Title: Fecal metabolites of young Colombian children with asymptomatic Campylobacter infection

Stool was collected from Colombian children under five years old during a case-control study of acute diarrheal disease. These children were positive for Campylobacter (C. jejuni or C. coli) by culture and qPCR but had no diarrhea, which reflects the asymptomatic carriage common in low- and middle-income settings. Polar metabolites were extracted from the stool and measured by negative-mode LC-MS, keeping only compounds annotated in both instrument runs.

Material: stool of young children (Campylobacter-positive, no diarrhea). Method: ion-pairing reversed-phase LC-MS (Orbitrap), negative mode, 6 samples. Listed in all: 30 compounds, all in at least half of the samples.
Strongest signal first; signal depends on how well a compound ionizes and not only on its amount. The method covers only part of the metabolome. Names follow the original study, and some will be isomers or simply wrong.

{"metabolite": "Malic acid", "seen_in": "6/6"}
{"metabolite": "Hydroxyisocaproic acid", "seen_in": "5/6"}
{"metabolite": "Phenylalanine", "seen_in": "6/6"}
{"metabolite": "Leucine or Isoleucine", "seen_in": "6/6"}
{"metabolite": "Tyrosine", "seen_in": "6/6"}
{"metabolite": "Succinic acid or Methylmalonic acid", "seen_in": "6/6"}
{"metabolite": "Uric acid", "seen_in": "6/6"}
{"metabolite": "Tryptophan", "seen_in": "5/6"}
{"metabolite": "N-Acetylglutamic acid", "seen_in": "5/6"}
{"metabolite": "Homovanillic acid", "seen_in": "6/6"}
{"metabolite": "Valine", "seen_in": "6/6"}
{"metabolite": "Taurine", "seen_in": "6/6"}
{"metabolite": "Hypoxanthine", "seen_in": "6/6"}
{"metabolite": "Phenylpyruvic acid", "seen_in": "5/6"}
{"metabolite": "Proline", "seen_in": "6/6"}
{"metabolite": "Citrulline", "seen_in": "6/6"}
{"metabolite": "Thymine", "seen_in": "6/6"}
{"metabolite": "Uracil", "seen_in": "6/6"}
{"metabolite": "N-Acetylornithine", "seen_in": "5/6"}
{"metabolite": "Ornithine", "seen_in": "6/6"}
{"metabolite": "Orotic acid", "seen_in": "6/6"}
{"metabolite": "Kynurenic acid", "seen_in": "6/6"}
{"metabolite": "Glutamine", "seen_in": "6/6"}
{"metabolite": "Hydroxyproline", "seen_in": "4/6"}
{"metabolite": "Serine", "seen_in": "6/6"}
{"metabolite": "Lysine", "seen_in": "5/6"}
{"metabolite": "Glucose 6-phosphate", "seen_in": "5/6"}
{"metabolite": "Creatinine", "seen_in": "5/6"}
{"metabolite": "Cysteic acid", "seen_in": "5/6"}
{"metabolite": "Guanosine", "seen_in": "5/6"}

Malic acid and hydroxyisocaproic acid, a microbial leucine fermentation product, lead the list, followed by the aromatic and branched-chain amino acids phenylalanine, leucine/isoleucine and tyrosine. Glucose 6-phosphate, an intracellular glycolytic intermediate, is detected at low signal. Intensities in negative-mode electrospray also differ greatly between compounds, so ranks are only a rough guide to amount.